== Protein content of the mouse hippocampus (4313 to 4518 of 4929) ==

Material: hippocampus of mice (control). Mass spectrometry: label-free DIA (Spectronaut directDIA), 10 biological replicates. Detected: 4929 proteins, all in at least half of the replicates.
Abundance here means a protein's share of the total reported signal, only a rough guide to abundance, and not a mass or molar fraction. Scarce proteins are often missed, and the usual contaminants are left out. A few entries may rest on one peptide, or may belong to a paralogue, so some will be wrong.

4313. Eif2s3y Eukaryotic translation initiation factor 2 subunit 3, Y-linked — 34 ppm
4314. Grik2 Glutamate receptor ionotropic, kainate 2 — 34 ppm
4315. Agtpbp1 Cytosolic carboxypeptidase 1 — 33 ppm
4316. Gng4 Guanine nucleotide-binding protein G(I)/G(S)/G(O) subunit gamma-4 — 33 ppm
4317. Uvrag UV radiation resistance-associated protein — 33 ppm
4318. C3 Complement C3 — 33 ppm
4319. Ltf Lactotransferrin — 33 ppm
4320. F13a1 Coagulation factor XIII A chain — 33 ppm
4321. Grid1 Glutamate receptor ionotropic, delta-1 — 33 ppm
4322. Cdk5r1 Cyclin-dependent kinase 5 activator 1 — 33 ppm
4323. Alpl Alkaline phosphatase, tissue-nonspecific isozyme — 33 ppm
4324. Nt5e 5'-nucleotidase — 33 ppm
4325. Esyt1 Extended synaptotagmin-1 — 33 ppm
4326. Unc119 Protein unc-119 homolog A — 33 ppm
4327. Kifc2 Kinesin-like protein KIFC2 — 33 ppm
4328. Smarcb1 SWI/SNF-related matrix-associated actin-dependent regulator of chromatin subfamily B member 1 — 33 ppm
4329. Rnf34 E3 ubiquitin-protein ligase RNF34 — 33 ppm
4330. Dkc1 H/ACA ribonucleoprotein complex subunit DKC1 — 33 ppm
4331. Birc6 Dual E2 ubiquitin-conjugating enzyme/E3 ubiquitin-protein ligase BIRC6 — 33 ppm
4332. Cstf3 Cleavage stimulation factor subunit 3 — 33 ppm
4333. Ppig Peptidyl-prolyl cis-trans isomerase G — 33 ppm
4334. Cd38 ADP-ribosyl cyclase/cyclic ADP-ribose hydrolase 1 — 33 ppm
4335. Nup35 Nucleoporin NUP35 — 33 ppm
4336. Hmg20a High mobility group protein 20A — 33 ppm
4337. Erich5 Glutamate-rich protein 5 — 33 ppm
4338. Ubap1 Ubiquitin-associated protein 1 — 33 ppm
4339. Atg2b Autophagy-related protein 2 homolog B — 33 ppm
4340. Commd4 COMM domain-containing protein 4 — 33 ppm
4341. Cnst Consortin — 33 ppm
4342. Gtf2f1 General transcription factor IIF subunit 1 — 33 ppm
4343. Ipo11 Importin-11 — 33 ppm
4344. Abcf3 ATP-binding cassette sub-family F member 3 — 33 ppm
4345. Dock1 Dedicator of cytokinesis protein 1 — 32 ppm
4346. Trip12 E3 ubiquitin-protein ligase TRIP12 — 32 ppm
4347. Larp6 La-related protein 6 — 32 ppm
4348. Zeb2 Zinc finger E-box-binding homeobox 2 — 32 ppm
4349. Sh2b1 SH2B adapter protein 1 — 32 ppm
4350. Ptbp3 Polypyrimidine tract-binding protein 3 — 32 ppm
4351. Larp7 La-related protein 7 — 32 ppm
4352. Csk Tyrosine-protein kinase CSK — 32 ppm
4353. Eml4 Echinoderm microtubule-associated protein-like 4 — 32 ppm
4354. Pcsk1 Neuroendocrine convertase 1 — 32 ppm
4355. Ubr1 E3 ubiquitin-protein ligase UBR1 — 32 ppm
4356. Ubtf Nucleolar transcription factor 1 — 32 ppm
4357. Ccdc88a Girdin — 32 ppm
4358. Os9 Protein OS-9 — 32 ppm
4359. Rmnd5a E3 ubiquitin-protein ligase RMND5A — 32 ppm
4360. Hivep2 Transcription factor HIVEP2 — 32 ppm
4361. Bcas2 Pre-mRNA-splicing factor SPF27 — 32 ppm
4362. Vldlr Very low-density lipoprotein receptor — 32 ppm
4363. Pdcl3 Phosducin-like protein 3 — 32 ppm
4364. Celsr2 Cadherin EGF LAG seven-pass G-type receptor 2 — 32 ppm
4365. Cmc1 COX assembly mitochondrial protein homolog — 32 ppm
4366. Otud4 OTU domain-containing protein 4 — 32 ppm
4367. Ppp1r12b Protein phosphatase 1 regulatory subunit 12B — 32 ppm
4368. Kcnq3 Potassium voltage-gated channel subfamily KQT member 3 — 32 ppm
4369. Mtus2 Microtubule-associated tumor suppressor candidate 2 homolog — 32 ppm
4370. Cd2ap CD2-associated protein — 32 ppm
4371. Zranb2 Zinc finger Ran-binding domain-containing protein 2 — 32 ppm
4372. Tp53bp1 TP53-binding protein 1 — 32 ppm
4373. Igfbp5 Insulin-like growth factor-binding protein 5 — 32 ppm
4374. Kif5a Kinesin heavy chain isoform 5A — 32 ppm
4375. Ankrd17 Ankyrin repeat domain-containing protein 17 — 32 ppm
4376. Fam131a Protein FAM131A — 32 ppm
4377. Vps8 Vacuolar protein sorting-associated protein 8 homolog — 32 ppm
4378. Brinp2 BMP/retinoic acid-inducible neural-specific protein 2 — 32 ppm
4379. Slc25a19 Mitochondrial thiamine pyrophosphate carrier — 32 ppm
4380. Lrrc8d Volume-regulated anion channel subunit LRRC8D — 32 ppm
4381. Dock7 Dedicator of cytokinesis protein 7 — 32 ppm
4382. Rigi Antiviral innate immune response receptor RIG-I — 32 ppm
4383. Maea E3 ubiquitin-protein transferase MAEA — 32 ppm
4384. Mtco1 Cytochrome c oxidase subunit 1 — 32 ppm
4385. Ythdc2 3'-5' RNA helicase YTHDC2 — 32 ppm
4386. Myo1e Unconventional myosin-Ie — 31 ppm
4387. Tiam1 Rho guanine nucleotide exchange factor TIAM1 — 31 ppm
4388. Znfx1 NFX1-type zinc finger-containing protein 1 — 31 ppm
4389. Tmem121b Transmembrane protein 121B — 31 ppm
4390. Ugt8 2-hydroxyacylsphingosine 1-beta-galactosyltransferase — 31 ppm
4391. Mia2 Melanoma inhibitory activity protein 2 — 31 ppm
4392. Bola3 BolA-like protein 3 — 31 ppm
4393. Hexa Beta-hexosaminidase subunit alpha — 31 ppm
4394. Pik3r2 Phosphatidylinositol 3-kinase regulatory subunit beta — 31 ppm
4395. Mta1 Metastasis-associated protein MTA1 — 31 ppm
4396. Dpcd Protein DPCD — 31 ppm
4397. Unc119b Protein unc-119 homolog B — 31 ppm
4398. Sos1 Son of sevenless homolog 1 — 31 ppm
4399. Mbd3 Methyl-CpG-binding domain protein 3 — 31 ppm
4400. Mospd2 Motile sperm domain-containing protein 2 — 31 ppm
4401. Acot8 Acyl-coenzyme A thioesterase 8 — 31 ppm
4402. Ogfr Opioid growth factor receptor — 31 ppm
4403. Ctu2 Cytoplasmic tRNA 2-thiolation protein 2 — 31 ppm
4404. Tle3 Transducin-like enhancer protein 3 — 31 ppm
4405. Tbc1d22a TBC1 domain family member 22A — 31 ppm
4406. Ubr2 E3 ubiquitin-protein ligase UBR2 — 31 ppm
4407. Pak5 Serine/threonine-protein kinase PAK 5 — 31 ppm
4408. Polr2b DNA-directed RNA polymerase II subunit RPB2 — 31 ppm
4409. Pbxip1 Pre-B-cell leukemia transcription factor-interacting protein 1 — 31 ppm
4410. Bst2 Bone marrow stromal antigen 2 — 31 ppm
4411. Ints3 Integrator complex subunit 3 — 30 ppm
4412. Asic2 Acid-sensing ion channel 2 — 30 ppm
4413. Q922M7 Ashwin — 30 ppm
4414. Stau2 Double-stranded RNA-binding protein Staufen homolog 2 — 30 ppm
4415. Bud31 Protein BUD31 homolog — 30 ppm
4416. Ipcef1 Interactor protein for cytohesin exchange factors 1 — 30 ppm
4417. Prpf3 U4/U6 small nuclear ribonucleoprotein Prp3 — 30 ppm
4418. Nacc1 Nucleus accumbens-associated protein 1 — 30 ppm
4419. Gstt1 Glutathione S-transferase theta-1 — 30 ppm
4420. Anapc5 Anaphase-promoting complex subunit 5 — 30 ppm
4421. Arid1a AT-rich interactive domain-containing protein 1A — 30 ppm
4422. Fetub Fetuin-B — 30 ppm
4423. Irf2bpl Probable E3 ubiquitin-protein ligase IRF2BPL — 30 ppm
4424. Fam171b Protein FAM171B — 30 ppm
4425. Nup107 Nuclear pore complex protein Nup107 — 30 ppm
4426. Ston2 Stonin-2 — 30 ppm
4427. Arhgef18 Rho guanine nucleotide exchange factor 18 — 30 ppm
4428. Il1rapl1 Interleukin-1 receptor accessory protein-like 1 — 30 ppm
4429. Tcf25 Ribosome quality control complex subunit TCF25 — 30 ppm
4430. Mtmr6 Phosphatidylinositol-3,5-bisphosphate 3-phosphatase MTMR6 — 30 ppm
4431. Rsrc2 Arginine/serine-rich coiled-coil protein 2 — 30 ppm
4432. Dnajc27 DnaJ homolog subfamily C member 27 — 30 ppm
4433. Cdc23 Cell division cycle protein 23 homolog — 30 ppm
4434. Gigyf2 GRB10-interacting GYF protein 2 — 30 ppm
4435. Ears2 Nondiscriminating glutamyl-tRNA synthetase EARS2, mitochondrial — 30 ppm
4436. Mavs Mitochondrial antiviral-signaling protein — 30 ppm
4437. Mars2 Methionine--tRNA ligase, mitochondrial — 30 ppm
4438. Ranbp6 Ran-binding protein 6 — 30 ppm
4439. Tatdn1 Deoxyribonuclease TATDN1 — 30 ppm
4440. Clcc1 Chloride channel CLIC-like protein 1 — 30 ppm
4441. Itih1 Inter-alpha-trypsin inhibitor heavy chain H1 — 30 ppm
4442. Cpeb2 Cytoplasmic polyadenylation element-binding protein 2 — 30 ppm
4443. Ppp1r10 Serine/threonine-protein phosphatase 1 regulatory subunit 10 — 30 ppm
4444. Nos1ap Carboxyl-terminal PDZ ligand of neuronal nitric oxide synthase protein — 30 ppm
4445. Itgam Integrin alpha-M — 30 ppm
4446. Akap8l A-kinase anchor protein 8-like — 30 ppm
4447. Armcx3 Armadillo repeat-containing X-linked protein 3 — 30 ppm
4448. Pacs2 Phosphofurin acidic cluster sorting protein 2 — 30 ppm
4449. Otud7a OTU domain-containing protein 7A — 30 ppm
4450. Hexim1 Protein HEXIM1 — 30 ppm
4451. Wdr20 WD repeat-containing protein 20 — 30 ppm
4452. Sash1 SAM and SH3 domain-containing protein 1 — 29 ppm
4453. Mfge8 Lactadherin — 29 ppm
4454. Doc2a Double C2-like domain-containing protein alpha — 29 ppm
4455. Lima1 LIM domain and actin-binding protein 1 — 29 ppm
4456. Adcy8 Adenylate cyclase type 8 — 29 ppm
4457. Polr2a DNA-directed RNA polymerase II subunit RPB1 — 29 ppm
4458. Atp8a2 Phospholipid-transporting ATPase IB — 29 ppm
4459. Mrps6 Small ribosomal subunit protein bS6m — 29 ppm
4460. Ppp1r3f Protein phosphatase 1 regulatory subunit 3F — 29 ppm
4461. Senp3 Sentrin-specific protease 3 — 29 ppm
4462. Krit1 Krev interaction trapped protein 1 — 29 ppm
4463. Sephs2 Selenide, water dikinase 2 — 29 ppm
4464. Rims2 Regulating synaptic membrane exocytosis protein 2 — 29 ppm
4465. Tgfbi Transforming growth factor-beta-induced protein ig-h3 — 29 ppm
4466. Fuom Fucose mutarotase — 29 ppm
4467. Itih3 Inter-alpha-trypsin inhibitor heavy chain H3 — 29 ppm
4468. Pi4kb Phosphatidylinositol 4-kinase beta — 29 ppm
4469. Pja2 E3 ubiquitin-protein ligase Praja-2 — 29 ppm
4470. Dner Delta and Notch-like epidermal growth factor-related receptor — 29 ppm
4471. Sgpp1 Sphingosine-1-phosphate phosphatase 1 — 29 ppm
4472. Snrk SNF-related serine/threonine-protein kinase — 29 ppm
4473. Cntn3 Contactin-3 — 29 ppm
4474. Cab39l Calcium-binding protein 39-like — 29 ppm
4475. Gpat4 Glycerol-3-phosphate acyltransferase 4 — 29 ppm
4476. Far1 Fatty acyl-CoA reductase 1 — 29 ppm
4477. Pars2 Probable proline--tRNA ligase, mitochondrial — 29 ppm
4478. Gprasp2 G-protein coupled receptor-associated sorting protein 2 — 29 ppm
4479. Mybbp1a Myb-binding protein 1A — 28 ppm
4480. Edc3 Enhancer of mRNA-decapping protein 3 — 28 ppm
4481. Ikbkg NF-kappa-B essential modulator — 28 ppm
4482. Eif1ad Probable RNA-binding protein EIF1AD — 28 ppm
4483. Wdr45b WD repeat domain phosphoinositide-interacting protein 3 — 28 ppm
4484. Gatm Glycine amidinotransferase, mitochondrial — 28 ppm
4485. Mtatp6 ATP synthase F(0) complex subunit a — 28 ppm
4486. Zc3h14 Zinc finger CCCH domain-containing protein 14 — 28 ppm
4487. Grm8 Metabotropic glutamate receptor 8 — 28 ppm
4488. Insr Insulin receptor — 28 ppm
4489. Mb21d2 Nucleotidyltransferase MB21D2 — 28 ppm
4490. Bace1 Beta-secretase 1 — 28 ppm
4491. Mrpl24 Large ribosomal subunit protein uL24m — 28 ppm
4492. Pja1 E3 ubiquitin-protein ligase Praja-1 — 28 ppm
4493. Cdk9 Cyclin-dependent kinase 9 — 28 ppm
4494. Dcp1a mRNA-decapping enzyme 1A — 28 ppm
4495. Tnrc6b Trinucleotide repeat-containing gene 6B protein — 28 ppm
4496. Chat Choline O-acetyltransferase — 28 ppm
4497. Otud7b OTU domain-containing protein 7B — 28 ppm
4498. Psmd10 26S proteasome non-ATPase regulatory subunit 10 — 28 ppm
4499. Adar Double-stranded RNA-specific adenosine deaminase — 28 ppm
4500. Tbc1d8b TBC1 domain family member 8B — 28 ppm
4501. Pag1 Phosphoprotein associated with glycosphingolipid-enriched microdomains 1 — 28 ppm
4502. Rbm26 RNA-binding protein 26 — 28 ppm
4503. Znrf2 E3 ubiquitin-protein ligase ZNRF2 — 28 ppm
4504. Fgfr1op2 FGFR1 oncogene partner 2 homolog — 28 ppm
4505. Sltm SAFB-like transcription modulator — 28 ppm
4506. Npdc1 Neural proliferation differentiation and control protein 1 — 28 ppm
4507. Mrps7 Small ribosomal subunit protein uS7m — 28 ppm
4508. Sema4d Semaphorin-4D — 28 ppm
4509. Nxph2/Nxph1 Neurexophilin-2 — 28 ppm
4510. Jam2 Junctional adhesion molecule B — 28 ppm
4511. Bckdk Branched-chain alpha-ketoacid dehydrogenase kinase — 28 ppm
4512. Rabep2 Rab GTPase-binding effector protein 2 — 28 ppm
4513. Terf2 Telomeric repeat-binding factor 2 — 28 ppm
4514. Jak1 Tyrosine-protein kinase JAK1 — 28 ppm
4515. Armcx2 Armadillo repeat-containing X-linked protein 2 — 28 ppm
4516. Anpep Aminopeptidase N — 28 ppm
4517. Shisa9 Protein shisa-9 — 28 ppm
4518. Tgfbrap1 Transforming growth factor-beta receptor-associated protein 1 — 27 ppm